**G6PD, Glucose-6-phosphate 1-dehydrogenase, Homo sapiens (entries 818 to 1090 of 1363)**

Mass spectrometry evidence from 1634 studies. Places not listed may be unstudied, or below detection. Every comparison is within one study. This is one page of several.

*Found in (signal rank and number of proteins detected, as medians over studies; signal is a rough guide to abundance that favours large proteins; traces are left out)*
* imBMEP-A cells: rank 1200 of 3500 (1 study)
* high-grade glioma: rank 1100 of 3500 (2 studies, 980 to 1300)
* placental villi (Homo sapiens with Zika virus): rank 1100 of 3200 (1 study)
* blood plasma: rank 660 of 1100 (2 studies, 650 to 660)
* SiHa cells: rank 750 of 1400 (1 study)
* colon submucosa/wall: rank 1100 of 3000 (1 study)
* brain organoids (Homo sapiens with Oropouche virus): rank 1400 of 5200 (1 study)
* placental villi: rank 1100 of 3200 (1 study)
* mammary gland: rank 620 of 950 (1 study)
* HCT-15 cells: rank 1500 of 5900 (2 studies, 510 to 2600)
* OMM2.3 cells: rank 1200 of 3300 (1 study)
* 3D intestinal model: rank 660 of 1100 (1 study)
* anus: rank 1000 of 2600 (1 study)
* bile: rank 930 of 2000 (2 studies, 910 to 940)
* epiretinal membrane: rank 710 of 1200 (1 study)
* cortical plate: rank 1100 of 2600 (1 study)
* C1R cells: rank 1000 of 2200 (1 study)
* Flp-In T-REx 293 cells: rank 1900 of 8300 (1 study)
* iPSC-derived skeletal muscle cells: rank 730 of 1200 (1 study)
* glomerulus: rank 920 of 1800 (3 studies, 650 to 930)
* MDA-MB-435 cells: rank 970 of 2000 (1 study)
* pancreatic islets: rank 1500 of 4700 (3 studies, 1000 to 1800)
* primary hepatocytes: rank 900 of 1700 (1 study)
* pancreas: rank 1500 of 4500 (5 studies, 1000 to 1500)
* KM12 cells: rank 1600 of 5500 (2 studies, 1400 to 1900)
* appendix: rank 1000 of 2000 (1 study)
* Purkinje cells: rank 1300 of 3400 (1 study)
* gingival epithelial cells: rank 760 of 1100 (1 study)
* ventricular zone: rank 1200 of 2600 (1 study)
* parietal cortex: rank 1400 of 3700 (1 study)
* skeletal muscle: rank 1600 of 4900 (2 studies)
* C-33 A cells: rank 850 of 1400 (1 study)
* 22Rv1 cells: rank 1600 of 5100 (8 studies, middle half 1000 to 1700)
* 3D intestinal model (Homo sapiens with Entamoeba histolytica): rank 820 of 1200 (1 study)
* amygdala: rank 970 of 1700 (1 study)
* B-ALL cells: rank 1000 of 1800 (1 study)
* MKN45 cells: rank 1200 of 2400 (1 study)
* endometrium: rank 1500 of 4000 (1 study)
* distal colon: rank 960 of 1600 (1 study)
* occipital cortex: rank 1500 of 3800 (1 study)
* VCaP cells: rank 2000 of 6300 (2 studies, 1800 to 2200)
* heart left ventricle: rank 1800 of 5500 (3 studies, 470 to 2100)
* proximal colon: rank 1000 of 1600 (1 study)
* lymph node perfusate: rank 990 of 1500 (1 study)
* dentate gyrus: rank 1800 of 4900 (1 study)
* diffuse intrinsic pontine glioma cells: rank 1300 of 2600 (1 study)
* paraganglioma: rank 1500 of 3500 (1 study)
* placenta: rank 1200 of 2100 (2 studies, 840 to 1600)
* dorsolateral prefrontal cortex: rank 1400 of 2800 (1 study)
* muscle-tendon tissue: rank 1500 of 3000 (1 study)
* melanoma tumor: rank 1400 of 2700 (1 study)
* iPSC-derived cardioids: rank 1900 of 4600 (1 study)
* cardiac organoids: rank 2000 of 5200 (2 studies, 1500 to 2500)
* liver: rank 1900 of 4800 (16 studies, middle half 1100 to 2500)
* Huh7 cells (Homo sapiens with Poliovirus): rank 1200 of 1800 (1 study)
* intracellular in epithelial cells (Pseudomonas aeruginosa with Homo sapiens): rank 1900 of 4200 (1 study)
* skeletal muscle fibers: rank 1400 of 2200 (1 study)
* prostate tumor orthograft (Homo sapiens with Mus musculus): rank 1700 of 3000 (1 study)
* bile duct: rank 2100 of 4600 (1 study)
* BT12 cells: rank 1600 of 2400 (1 study)
* right ventricle myocardium: rank 1800 of 2600 (1 study)
* right atrial appendage: rank 2200 of 3900 (1 study)
* frontal lobe: rank 1900 of 3000 (1 study)
* SCC-25 cells: rank 2000 of 3300 (1 study)
* BeWo b30 cells: rank 2300 of 4000 (1 study)
* CHLA-266 cells: rank 1900 of 2700 (1 study)
* 1BR3-hTERT cells: rank 3200 of 7400 (1 study)
* cultured adipocytes: rank 3000 of 6000 (1 study)
* HD-MB03 cells: rank 2500 of 4300 (2 studies, 2200 to 2800)
* interventricular septum: rank 2900 of 5400 (1 study)
* left ventricle: rank 2800 of 5000 (5 studies, 2200 to 3000)
* heart: rank 2600 of 4300 (2 studies, 2500 to 2800)
* mammary xenograft tumor (Homo sapiens with Mus musculus): rank 4000 of 8100 (1 study)

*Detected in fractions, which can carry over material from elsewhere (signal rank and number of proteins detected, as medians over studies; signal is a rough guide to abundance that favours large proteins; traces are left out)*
* MHCC97L cells, extracellular vesicles: rank 3 of 1500 (1 study)
* MHCCLM3 cells, extracellular vesicles: rank 4 of 1500 (1 study)
* LN-18 cells, culture medium: rank 21 of 510 (1 study)
* A549 cells, culture medium: rank 56 of 2900 (2 studies, 34 to 77)
* A549 cells, cytosol (Homo sapiens with Influenza A virus): rank 17 of 240 (1 study)
* neutrophils, cytosol: rank 36 of 980 (2 studies, 31 to 40)
* OE21 cells, culture medium: rank 40 of 1200 (1 study)
* fibroblasts, cytosol: rank 91 of 6100 (1 study)
* A549 cells, cytosol: rank 17 of 210 (1 study)
* MCF7 cells, extracellular vesicles: rank 53 of 2000 (4 studies, 37 to 74)
* fibroblasts, cytosol (Homo sapiens with Murine respirovirus): rank 93 of 5900 (1 study)
* BxPC-3 cells, extracellular vesicles (Homo sapiens with Rattus norvegicus): rank 38 of 960 (1 study)
* T98G cells, culture medium: rank 28 of 450 (1 study)
* NCI-H358 cells in decellularized lung scaffold, extracellular matrix extract (Homo sapiens with Rattus norvegicus): rank 73 of 3000 (1 study)
* BEAS-2B cells, cytoplasm: rank 88 of 3800 (1 study)
* A549 cells, early endosomes (Homo sapiens with Influenza A virus): rank 130 of 7400 (1 study)
* IMR-90 cells, soluble fraction: rank 120 of 7100 (1 study)
* SiHa cells, cytoplasm: rank 69 of 2200 (1 study)
* A549 cells, late endosomes (Homo sapiens with Influenza A virus): rank 130 of 7200 (1 study)
* monocyte-derived macrophages, culture medium: rank 46 of 930 (1 study)
* HepaRG cells, culture medium: rank 46 of 640 (1 study)
* HT-29 cells, extracellular vesicles: rank 90 of 2300 (1 study)
* BxPC-3 cells, extracellular vesicles: rank 120 of 3600 (2 studies, 34 to 200)
* PANC-1 cells, extracellular vesicles: rank 96 of 2500 (1 study)
* foreskin fibroblasts, cytoplasm: rank 150 of 5900 (1 study)
* HT-29 cells, culture medium: rank 91 of 2200 (1 study)
* salivary pellicle, 3-min pellicle: rank 42 of 440 (1 study)
* hippocampus, lysis buffer extract: rank 130 of 4300 (1 study)
* PLB-985 cells, extracellular vesicles: rank 80 of 1500 (1 study)
* PLB-985 cells, extracellular vesicles (Homo sapiens with Aspergillus fumigatus): rank 85 of 1500 (1 study)
* H3255 cells, culture medium: rank 66 of 840 (1 study)
* engineered vascular tissue, ECM-enriched extract (guanidine): rank 200 of 7800 (1 study)
* engineered vascular tissue, soluble extract: rank 210 of 8100 (1 study)
* LN-308 cells, culture medium: rank 76 of 1100 (1 study)
* cancer-associated myofibroblasts, culture medium: rank 75 of 1000 (1 study)
* HNSCC cell lines, culture medium: rank 130 of 3000 (1 study)
* PANC-1 cells, culture medium: rank 120 of 2200 (2 studies, 61 to 180)
* iPSC-derived cortical neurons, insoluble fraction: rank 150 of 3200 (1 study)
* lung cancer cell lines, culture medium: rank 170 of 4100 (1 study)
* MCF7 cells, cytosol: rank 80 of 810 (1 study)
* MIA PaCa-2 cells, soluble fraction: rank 130 of 2000 (1 study)
* MCF-7 cells, culture medium: rank 73 of 580 (1 study)
* trophectoderm stem cells, extracellular vesicles: rank 140 of 2300 (1 study)
* HCT116 cells, cytoplasm: rank 170 of 3000 (2 studies, 150 to 180)
* MDA-MB-231 cells, cytosol: rank 200 of 4200 (1 study)
* COLO 205 cells, extracellular vesicles: rank 140 of 2100 (1 study)
* vascular smooth muscle cells, extracellular vesicles: rank 200 of 3900 (1 study)
* primary NK cells, extracellular vesicles: rank 130 of 1700 (1 study)
* RT4 cells, amyloid fraction: rank 120 of 1300 (1 study)
* bronchoalveolar lavage fluid, depleted of abundant proteins: rank 130 of 1700 (1 study)
* MIHA cells, extracellular vesicles: rank 140 of 1800 (1 study)
* K562 cells, NP-40-soluble fraction: rank 250 of 5400 (1 study)
* COLO 205 cells, culture medium: rank 160 of 2200 (1 study)
* pancreatic cancer cell lines, cell surface: rank 210 of 3600 (1 study)
* endothelial cell-pericyte junctions, cell-cell junctions: rank 92 of 630 (1 study)
* H2228 cells, culture medium: rank 140 of 1300 (1 study)
* U2OS cells, SDS-insoluble fraction: rank 120 of 1000 (1 study)
* trophectoderm stem cells, cell surface: rank 120 of 1000 (1 study)
* glioblastoma cells, culture medium: rank 180 of 2300 (2 studies, 160 to 200)
* HUVEC, culture medium: rank 210 of 3100 (1 study)
* nasal epithelial cells, mucus: rank 250 of 4000 (1 study)
* Huh7 cells, polysomes (Homo sapiens with Zika virus): rank 130 of 960 (1 study)
* MCF7 cells, nucleus: rank 130 of 980 (1 study)
* retina, RIPA buffer extract: rank 290 of 4600 (1 study)
* brain microvascular endothelial cells, extracellular vesicles: rank 170 of 1500 (3 studies, 120 to 370)
* Huh7 cells, polysomes (Homo sapiens with Poliovirus): rank 140 of 990 (1 study)
* Huh7 cells, polysomes: rank 140 of 990 (1 study)
* PC-3 cells, extracellular vesicles: rank 210 of 2300 (2 studies, 150 to 260)
* HCC4006 cells, culture medium: rank 140 of 850 (1 study)
* saliva, extracellular vesicles: rank 160 of 1100 (1 study)
* virions (Human betaherpesvirus 5 with Homo sapiens): rank 230 of 2300 (2 studies, 200 to 260)
* cancer-associated fibroblasts, culture medium: rank 310 of 4100 (1 study)
* HPDE cells, culture medium: rank 210 of 2000 (1 study)
* fibroblasts, culture medium: rank 200 of 1700 (1 study)
* breast adipose tissue, extracellular vesicles: rank 230 of 2300 (1 study)
* hemodialysis filter membrane eluate, eluate: rank 160 of 1000 (1 study)
* HCT116 cells, extracellular vesicles: rank 210 of 1800 (1 study)
* brain microvascular endothelial cells, culture medium: rank 200 of 1700 (1 study)
* Jurkat cells, extracellular vesicles: rank 270 of 3100 (2 studies, 200 to 340)
* neutrophils, neutrophil extracellular traps: rank 120 of 640 (1 study)
* bronchial epithelial cells, mucus: rank 310 of 4000 (1 study)
* glioma cells, extracellular vesicles: rank 160 of 980 (1 study)
* Huh7 cells, cytoplasm: rank 390 of 5700 (1 study)
* iPSC-derived astrocytes, extracellular vesicles: rank 310 of 3600 (1 study)
* J82 cells, extracellular matrix: rank 110 of 430 (1 study)
* blood plasma, depleted of abundant proteins: rank 270 of 2600 (4 studies, 170 to 660)
* pancreatic stellate cells, culture medium: rank 240 of 2100 (1 study)
* platelets, extracellular vesicles: rank 150 of 810 (1 study)
* pancreatic ductal adenocarcinoma cells, secretome: rank 310 of 3100 (1 study)
* SW480 cells, extracellular vesicles: rank 250 of 2000 (1 study)
* K562 cells, lysosomal insoluble fraction: rank 340 of 3600 (1 study)
* IMR-90 cells, insoluble fraction: rank 490 of 7300 (1 study)
* H522 cells, culture medium: rank 200 of 1300 (1 study)
* myotubes, culture medium: rank 290 of 2500 (1 study)
* platelets, secretome: rank 260 of 1900 (1 study)
* SK-BR-3 cells, membranes: rank 300 of 2500 (1 study)
* HEK293 cells, cytosol: rank 360 of 3500 (1 study)
* NCI-H358 tumoroids, extracellular matrix extract: rank 310 of 2500 (1 study)
* colorectal cancer cell lines, culture medium: rank 390 of 4100 (1 study)
* U937 cells, culture medium: rank 290 of 2100 (1 study)
* MDA-MB-231 cells, sheddome supernatant: rank 280 of 2100 (1 study)
* wound fluid, peptide fraction (<30 kDa filtrate): rank 180 of 840 (1 study)
* hippocampus, RIPA buffer extract: rank 400 of 4200 (1 study)
* H1975 cells, culture medium: rank 190 of 920 (2 studies, 110 to 270)
* HEK293F cells, cytoplasm: rank 480 of 5700 (1 study)
* iPSC-derived astrocytes, extracellular vesicles (Homo sapiens with JC polyomavirus): rank 390 of 3600 (1 study)
* MT-2 cells, culture medium (Homo sapiens with human T-lymphotropic virus 1): rank 190 of 830 (1 study)
* MDA-MB-231 cells, culture medium: rank 340 of 2700 (3 studies, 190 to 370)
* dental pulp stem cells, culture medium: rank 320 of 2300 (1 study)
* retina, lysis buffer extract: rank 440 of 4400 (1 study)
* HCC4011 cells, culture medium: rank 190 of 850 (1 study)
* A431 cells, culture medium: rank 220 of 1100 (1 study)
* retina, extracellular vesicles: rank 240 of 1300 (1 study)
* HCT116 cells, culture medium: rank 330 of 2400 (2 studies, 160 to 500)
* BJ fibroblasts, protein aggregates: rank 260 of 1500 (1 study)
* C-33 A cells, cytoplasm: rank 320 of 2300 (1 study)
* cerebral cortex, sarkosyl-insoluble fraction: rank 290 of 1800 (1 study)
* mesenchymal stromal cells, extracellular vesicles: rank 320 of 2200 (1 study)
* BxPC-3 cells, culture medium: rank 350 of 2600 (1 study)
* BEAS-2B cells, nucleus: rank 420 of 3600 (1 study)
* Huh7 cells, culture medium: rank 260 of 1400 (1 study)
* HEK293 cells, soluble fraction: rank 460 of 4300 (1 study)
* HBEC34-KT cells, culture medium: rank 260 of 1400 (1 study)
* AC16 cells, extracellular vesicles: rank 320 of 2000 (1 study)
* pancreatic cancer cell lines, culture medium: rank 390 of 2900 (2 studies, 280 to 500)
* 16HBE14o- cells, extracellular vesicles: rank 210 of 830 (1 study)
* iPSC-derived cardiac fibroblast matrix, decellularized extracellular matrix: rank 570 of 5700 (1 study)
* MDA-MB-231 cells, extracellular vesicles: rank 360 of 2100 (1 study)
* 3D bone model, culture medium: rank 380 of 2300 (1 study)
* breast cancer cell lines, culture medium: rank 310 of 1500 (1 study)
* circulating angiogenic cells, culture medium: rank 270 of 1100 (1 study)
* JEG-3 cells, extracellular vesicles (Homo sapiens with Zika virus): rank 330 of 1600 (1 study)
* kidney organoids, cellular fraction: rank 530 of 4100 (1 study)
* cerebral cortex, synaptoneurosomes: rank 610 of 5400 (1 study)
* MDA-MB-231 cells, membranes: rank 550 of 4300 (1 study)
* KE-37 cells, centrosomes: rank 460 of 3000 (1 study)
* MOLM-14 cells, extracellular vesicles: rank 450 of 2800 (1 study)
* WI-26 fibroblasts, culture medium: rank 390 of 2000 (1 study)
* cardiac progenitor cells, extracellular vesicles: rank 280 of 1100 (1 study)
* spinal cord, synaptoneurosomes: rank 650 of 5500 (1 study)
* MHCC97L cells, culture medium: rank 290 of 1100 (1 study)
* Caco-2 cells, extracellular vesicles: rank 370 of 1700 (1 study)
* blood plasma, extracellular vesicles: rank 400 of 2000 (2 studies, 360 to 430)
* breast cancer bone metastatic cells, Dact1 condensates: rank 300 of 1100 (1 study)
* DOK cells, migrasomes: rank 430 of 2300 (1 study)
* aorta, anion exchange late peak: rank 370 of 1700 (1 study)
* U2OS cells, mitochondria: rank 420 of 2100 (1 study)
* retinal pigment epithelium, mitochondria-enriched fraction: rank 590 of 4100 (1 study)
* HT-1197 cells, amyloid fraction: rank 360 of 1500 (1 study)
* KM12L4a cells, culture medium: rank 490 of 2700 (1 study)
* DiFi cells, extracellular nanoparticles: rank 340 of 1300 (1 study)
* HaCaT cells, culture medium: rank 310 of 1100 (1 study)
* MDA-MB-468 cells, culture medium: rank 470 of 2400 (1 study)
* Caco-2 cells, culture medium: rank 450 of 2200 (1 study)
* ARPE-19 cells, early endosomes: rank 490 of 2600 (1 study)
* aorta, whole extract: rank 440 of 2000 (1 study)
* stem cells from human exfoliated deciduous teeth, culture medium: rank 460 of 2100 (1 study)
* MEG-01 cells, secretome: rank 480 of 2300 (1 study)
* AGS cells, extracellular vesicles (Homo sapiens with Helicobacter pylori): rank 400 of 1600 (1 study)
* U2OS cells, nucleus: rank 560 of 3100 (1 study)
* JEG-3 cells, extracellular vesicles: rank 420 of 1600 (1 study)
* adipocytes, culture medium: rank 420 of 1600 (1 study)
* SW480 cells, culture medium: rank 630 of 3700 (2 studies, 280 to 980)
* LNCaP cells, extracellular vesicles: rank 660 of 3800 (1 study)
* K562 cells, lysosomes: rank 650 of 3700 (1 study)
* SUIT-2 cells, culture medium: rank 470 of 1900 (1 study)
* trophectoderm stem cells, nanovesicles: rank 490 of 2100 (1 study)
* breast fibroblasts, extracellular vesicles: rank 470 of 1900 (1 study)
* HEK293T cells, microsomes: rank 880 of 6400 (1 study)
* 16HBE14o- cells, microvesicles: rank 680 of 3800 (1 study)
* BEL-1 cells, cell surface: rank 540 of 2300 (1 study)
* LS1034 cells, culture medium: rank 850 of 5700 (1 study)
* aorta, heparin cation exchange peak: rank 490 of 1900 (1 study)
* lung, soluble fraction: rank 550 of 2300 (1 study)
* HCT116 cells, membranes: rank 640 of 3100 (2 studies, 620 to 660)
* adipocytes, mitochondria: rank 520 of 2000 (1 study)
* angular gyrus, Sarkosyl-soluble fraction: rank 750 of 4000 (1 study)
* keratinocytes, culture medium: rank 480 of 1600 (1 study)
* MCF7 cells, membrane and organelle fraction: rank 500 of 1800 (1 study)
* bone marrow mesenchymal stromal cells, culture medium: rank 520 of 1900 (1 study)
* HCT116 cells, nucleus: rank 760 of 4100 (2 studies, 500 to 1000)
* kidney organoids, extracellular matrix: rank 720 of 3500 (1 study)
* MIA PaCa-2 cells, culture medium: rank 610 of 2600 (2 studies, 590 to 630)
* white matter, extracellular vesicles: rank 710 of 3500 (1 study)
* naive pluripotent stem cells, chromatin: rank 910 of 5600 (1 study)
* metastatic melanoma tissue, extracellular vesicles: rank 950 of 6000 (1 study)
* HEK293F cells, cytosol: rank 670 of 2900 (1 study)
* HS-5 cells, culture medium: rank 550 of 1900 (1 study)
* LoVo cells, culture medium: rank 590 of 2100 (1 study)
* U2OS cells, mitochondria-enriched membranes: rank 800 of 3900 (1 study)
* pancreatic cancer cell lines, nucleus: rank 690 of 2800 (1 study)
* apoptotic bodies, extracellular vesicles: rank 620 of 2200 (1 study)
* fibroblasts, mitochondria-enriched membranes: rank 730 of 3100 (1 study)
* fibroblasts, organelles (Homo sapiens with Murine respirovirus): rank 1100 of 6700 (1 study)
* BLaER1 cells, chromatin: rank 930 of 4800 (1 study)
* RPE1 cells, chromatin: rank 930 of 4600 (1 study)
* U2OS cells, mitochondrial membranes: rank 820 of 3600 (1 study)
* NLF cells, plasma membrane: rank 910 of 4300 (1 study)
* brain white matter, myelin: rank 940 of 4600 (1 study)
* fibroblasts, organelles: rank 1100 of 6700 (1 study)